Title: Chlamydomonas reinhardtii PSBQ (Oxygen-evolving enhancer protein 3, chloroplastic)

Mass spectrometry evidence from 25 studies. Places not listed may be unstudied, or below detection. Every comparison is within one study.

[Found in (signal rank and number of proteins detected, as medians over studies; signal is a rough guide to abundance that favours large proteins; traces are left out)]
cultured cells [#18 of 2300 (21 studies, middle half 10 to 24)]

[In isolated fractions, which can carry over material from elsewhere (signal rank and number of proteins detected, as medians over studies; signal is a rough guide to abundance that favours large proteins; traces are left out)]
cultured cells, thylakoid membranes [#11 of 1300 (1 study)]
cultured cells, thylakoids [#19 of 2200 (1 study)]
cultured cells, membranes [#120 of 1800 (1 study)]
cultured cells, extracellular vesicles [#230 of 1400 (1 study)]

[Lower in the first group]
Chlamydomonas reinhardtii cells grown photoautotrophically in TP medium (strains CC-124, CC-125 and CC-4375 IFT46::YFP) | high light for 24 h vs normal light | 1.7× (n=12)
Chlamydomonas reinhardtii CC-4349 cells grown photoautotrophically | very low CO2 (24 h) vs high CO2, in wild type | 2.5× (n=6)